== Proteins co-purifying with ENDU-2::EGFP from C. elegans after a brief heat shock ==

ENDU-2 is a poly-U-specific endoribonuclease of the EndoU family. It is known as a secreted protein, and it is needed for the lifespan and stress-resistance benefits that a short, mild heat shock gives C. elegans. The study found that part of ENDU-2 is also in the nucleus, where it associates with chromatin and RNA polymerase II and drives a transcriptional reprogramming after the heat shock. Worms carrying an EGFP tag knocked into the endogenous endu-2 gene were heat-shocked for 1 h at 35 °C and allowed to recover for 2 h. ENDU-2::EGFP was then immunoprecipitated with anti-GFP and compared against control immunoprecipitations.

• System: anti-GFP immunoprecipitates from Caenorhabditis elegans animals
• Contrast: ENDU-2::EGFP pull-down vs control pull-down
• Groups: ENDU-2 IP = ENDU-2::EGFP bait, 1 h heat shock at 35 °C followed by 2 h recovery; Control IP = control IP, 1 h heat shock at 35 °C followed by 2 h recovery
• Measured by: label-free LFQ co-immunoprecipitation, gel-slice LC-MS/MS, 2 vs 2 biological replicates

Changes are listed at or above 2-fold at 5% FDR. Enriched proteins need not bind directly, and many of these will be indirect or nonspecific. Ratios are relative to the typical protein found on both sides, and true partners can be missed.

Of 492 proteins tested, 149 were enriched.

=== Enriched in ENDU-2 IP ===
• rop-1 (RNA-binding protein RO60); 230x
• lam-1 (Laminin subunit beta-1); 220x
• sqst-1 (ZZ-type domain-containing protein); 80x
• lfi-1 (Rootletin-like coiled-coil domain-containing protein); 59x
• tcc-1 (Ribosome-binding protein 1); 17x
• egl-45 (Eukaryotic translation initiation factor 3 subunit A); 16x
• lev-11 (Tropomyosin isoforms a/b/d/f); 13x
• dpy-18 (Prolyl 4-hydroxylase subunit alpha-1); 11x
• fasn-1 (Fatty acid synthase); 11x
• imb-3 (Importin N-terminal domain-containing protein); 10x
• lars-1 (Leucine--tRNA ligase); 9x
• qars-1 (Probable glutamine--tRNA ligase); 8.9x
• rars-1 (Probable arginine--tRNA ligase, cytoplasmic); 8.2x
• unc-116 (Kinesin heavy chain); 7.9x
• ifa-4 (Intermediate filament protein ifa-4); 7.6x
• unc-15 (Paramyosin); 6.4x
• abcf-3 (ABC transporter domain-containing protein); 6.3x
• vha-2 (V-type proton ATPase 16 kDa proteolipid subunit c 3); 6.2x
• C30G12.2 (DeHydrogenases, Short chain); 5.1x
• alh-13 (Probable delta-1-pyrroline-5-carboxylate synthase); 4.8x
• mcm-2 (DNA helicase); 4.8x
• fln-1 (Calponin-homology (CH) domain-containing protein); 4.7x
• ima-2 (Importin subunit alpha-2); 4.7x
• glp-4 (Valine--tRNA ligase); 4.5x
• sca-1 (Calcium-transporting ATPase); 4.4x
• CELE_Y55F3AM.13 (FH2 domain-containing protein); 4.3x
• ttll-12 (Tubulin--tyrosine ligase-like protein 12); 4.2x
• rps-19 (Small ribosomal subunit protein eS19); 3.4x
• eef-1G (Probable elongation factor 1-gamma); 3.1x

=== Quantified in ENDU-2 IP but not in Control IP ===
• endu-2 (EndoU domain-containing protein); 2/2 replicates
• unc-52 (Basement membrane proteoglycan); 2/2 replicates
• let-2 (Collagen alpha-2(IV) chain); 2/2 replicates
• CELE_F08F3.4 (L-threonine 3-dehydrogenase, mitochondrial); 2/2 replicates
• rplp-1 (Large ribosomal subunit protein P1); 2/2 replicates
• emb-9 (Collagen alpha-1(IV) chain); 2/2 replicates
• F58F12.1 (ATP synthase subunit delta, mitochondrial); 2/2 replicates
• CELE_K03B8.6 (Uncharacterized protein); 2/2 replicates
• ttr-14 (Transthyretin-like family protein); 2/2 replicates
• htz-1 (Histone H2A.V); 2/2 replicates
• mig-6 (Papilin); 2/2 replicates
• cyn-1 (Peptidyl-prolyl cis-trans isomerase 1); 2/2 replicates
• vha-16 (V-type proton ATPase subunit); 2/2 replicates
• lec-6 (Galectin); 2/2 replicates
• iff-2 (Eukaryotic translation initiation factor 5A-2); 2/2 replicates
• sec-11 (Signal peptidase complex catalytic subunit SEC11); 2/2 replicates
• C18B2.3 (Uncharacterized protein); 2/2 replicates
• kynu-1 (Kynureninase); 2/2 replicates
• dnj-29 (J domain-containing protein); 2/2 replicates
• V6CJY2 (Ubiquitin carboxyl-terminal hydrolase); 2/2 replicates
• rps-27 (Small ribosomal subunit protein eS27); 2/2 replicates
• cox-4 (Cytochrome c oxidase subunit 4); 2/2 replicates
• grd-3 (Ground-like domain-containing protein); 2/2 replicates
• cle-1 (CLE-1C protein); 2/2 replicates
• vha-19 (V-type proton ATPase subunit S1); 2/2 replicates
• mans-2 (Mannosyl-oligosaccharide 1,2-alpha-mannosidase mans-2); 2/2 replicates
• CELE_F36A2.7 (Cytochrome c oxidase subunit 4); 2/2 replicates
• hsp-17 (SHSP domain-containing protein); 2/2 replicates
• CELE_Y54E5A.5 (Polysaccharide biosynthesis domain-containing protein); 2/2 replicates
• cpna-2 (Copine family protein 2); 2/2 replicates
• CELE_F55B11.2 (DUF19 domain-containing protein); 2/2 replicates
• sdha-2 (Succinate dehydrogenase [ubiquinone] flavoprotein subunit, mitochondrial); 2/2 replicates
• sar-1 (Small COPII coat GTPase SAR1); 2/2 replicates
• vha-4 (V-type proton ATPase 21 kDa proteolipid subunit c''); 2/2 replicates
• msp-33/msp-55/msp-49/… (Major sperm protein 33); 2/2 replicates
• gst-36 (Probable glutathione S-transferase gst-36); 2/2 replicates
• nid-1 (Nidogen); 2/2 replicates
• nspg-10 (Secreted protein); 2/2 replicates
• nduf-7 (Probable NADH dehydrogenase [ubiquinone] iron-sulfur protein 7, mitochondrial); 2/2 replicates
• CELE_F17E9.4 (TransThyretin-Related family domain); 2/2 replicates
• tomm-20 (Mitochondrial import receptor subunit TOM20 homolog); 2/2 replicates
• mpc-2 (Probable mitochondrial pyruvate carrier 2); 2/2 replicates
• mtch-1 (Mitochondrial carrier); 2/2 replicates
• lys-1 (Lysozyme-like protein 1); 2/2 replicates
• mag-1 (Protein mago nashi homolog); 2/2 replicates
• CELE_F46G10.1 (BTB domain-containing protein); 2/2 replicates
• ife-1 (Eukaryotic translation initiation factor 4E-1); 2/2 replicates
• asp-1 (Aspartic protease 1); 2/2 replicates
• pat-12 (Protein pat-12); 2/2 replicates
• cisd-1 (Iron-binding zinc finger CDGSH type domain-containing protein); 2/2 replicates
• ubc-9 (SUMO-conjugating enzyme UBC9); 2/2 replicates
• CELE_Y58A7A.1 (Copper transport protein); 2/2 replicates
• rpl-36A (Large ribosomal subunit protein eL42); 2/2 replicates
• copz-1 (Probable coatomer subunit zeta); 2/2 replicates
• mrpl-18 (Large ribosomal subunit protein uL18m); 2/2 replicates
• rpb-2 (DNA-directed RNA polymerase II subunit RPB2); 2/2 replicates
• vha-10 (Probable V-type proton ATPase subunit G); 2/2 replicates
• rsp-1 (Probable splicing factor, arginine/serine-rich 1); 2/2 replicates
• nspg-13 (DUF19 domain-containing protein); 2/2 replicates
• arx-6 (Probable actin-related protein 2/3 complex subunit 4); 2/2 replicates
• emc-5 (Membrane magnesium transporter); 2/2 replicates
• paa-1 (Probable serine/threonine-protein phosphatase PP2A regulatory subunit); 2/2 replicates
• CELE_M142.5 (AD domain-containing protein); 2/2 replicates
• tomm-22 (Mitochondrial import receptor subunit TOM22 homolog); 2/2 replicates
• CELE_W03F8.4 (EKC/KEOPS complex subunit TPRKB); 2/2 replicates
• vps-25 (Vacuolar protein-sorting-associated protein 25); 2/2 replicates
• cyn-5 (Peptidyl-prolyl cis-trans isomerase 5); 2/2 replicates
• fzo-1 (Transmembrane GTPase fzo-1); 2/2 replicates
• eif-3.B (Eukaryotic translation initiation factor 3 subunit B); 2/2 replicates
• kola-4 (VWFA domain-containing protein); 2/2 replicates
• cpn-1 (CPN-1); 2/2 replicates
• F45G2.8 (Mitochondrial import inner membrane translocase subunit tim-16); 2/2 replicates
• dpm-1 (Dolichol-phosphate mannosyltransferase subunit 1); 2/2 replicates
• tin-44 (Probable mitochondrial import inner membrane translocase subunit tin-44); 2/2 replicates
• ubc-13 (Ubiquitin-conjugating enzyme E2 13); 2/2 replicates
• elo-2 (Long chain fatty acid elongase 2); 2/2 replicates
• ced-10 (Ras-related protein ced-10); 2/2 replicates
• cyc-1 (Cytochrome c domain-containing protein); 2/2 replicates
• dhc-1 (Dynein heavy chain, cytoplasmic); 2/2 replicates
• hpo-8 (Very-long-chain (3R)-3-hydroxyacyl-CoA dehydratase hpo-8); 2/2 replicates
• mlc-4 (Myosin regulatory light chain); 2/2 replicates
• CELE_ZK1128.7 (SHSP domain-containing protein); 2/2 replicates
• ftn-2 (Ferritin); 2/2 replicates
• mtp-18 (Mitochondrial fission process protein 1); 2/2 replicates
• cox-6A (Cytochrome c oxidase subunit 6A, mitochondrial); 2/2 replicates
• nepr-1 (Nuclear envelope phosphatase-regulatory subunit 1 homolog); 2/2 replicates
• dlg-1 (Disks large homolog 1); 2/2 replicates
• dcap-1 (mRNA-decapping enzyme 1); 2/2 replicates
• rpb-7 (DNA-directed RNA polymerase II subunit RPB7); 2/2 replicates
• lpd-9 (LiPid Depleted); 2/2 replicates
• xpo-2 (Exportin-2); 2/2 replicates
• zig-11 (Ig-like domain-containing protein); 2/2 replicates
• unc-68 (Ryanodine receptor); 2/2 replicates
• pgl-3 (Guanyl-specific ribonuclease pgl-3); 2/2 replicates
• C43E11.9 (60S ribosome subunit biogenesis protein NIP7 homolog); 2/2 replicates
• skr-3 (Skp1-related protein); 2/2 replicates
• irg-7 (Protein irg-7); 2/2 replicates
• mrpl-46 (Large ribosomal subunit protein mL46); 2/2 replicates
• ndub-11 (NADH dehydrogenase [ubiquinone] 1 beta subcomplex subunit 11, mitochondrial); 2/2 replicates
• ife-2 (Eukaryotic translation initiation factor 4E-2); 2/2 replicates
• gst-26 (glutathione transferase); 2/2 replicates
• C29F7.3 (UMP-CMP kinase 1); 2/2 replicates
• pud-2.1 (Up-regulated in Daf-2 domain-containing protein); 2/2 replicates
• emg-1 (Ribosomal RNA small subunit methyltransferase nep-1); 2/2 replicates
• cisd-3.2 (Iron-binding zinc finger CDGSH type domain-containing protein); 2/2 replicates
• hrpu-2 (RRM domain-containing protein); 2/2 replicates
• rips-1 (Methyltransferase domain-containing protein); 2/2 replicates
• F37F2.2 (Probable signal recognition particle 19 kDa protein); 2/2 replicates
• dhs-24 (Retinol dehydrogenase 13); 2/2 replicates
• C09F5.1 (BRICHOS domain-containing protein C09F5.1); 2/2 replicates
• nspg-9 (DUF19 domain-containing protein); 2/2 replicates
• rnr-1 (Ribonucleoside-diphosphate reductase large subunit); 2/2 replicates
• aps-1 (AP complex subunit sigma); 2/2 replicates
• ZK686.3 (Probable dolichyl-diphosphooligosaccharide--protein glycosyltransferase subunit 3); 2/2 replicates
• CELE_T28D6.6 (Developmentally-regulated GTP-binding protein 1); 2/2 replicates
• stl-1 (Stomatin-like protein stl-1); 2/2 replicates
• nduf-9 (NADH dehydrogenase [ubiquinone] 1 alpha subcomplex subunit 9, mitochondrial); 2/2 replicates
• eif-3.I (Eukaryotic translation initiation factor 3 subunit I); 2/2 replicates
• hpo-29 (N-alpha-acetyltransferase 16, NatA auxiliary subunit); 2/2 replicates
• mtrr-1 (Methionine synthase reductase); 2/2 replicates

Among the enriched proteins are several basement-membrane and extracellular-matrix components: laminin beta (lam-1), perlecan (unc-52), both type IV collagen chains (emb-9, let-2) and papilin. This fits ENDU-2 being a secreted protein. The RNA-binding protein Ro60 (rop-1) and several aminoacyl-tRNA synthetases are also enriched, while abundant muscle structural proteins among the hits may be nonspecific binders, as is common in pull-downs.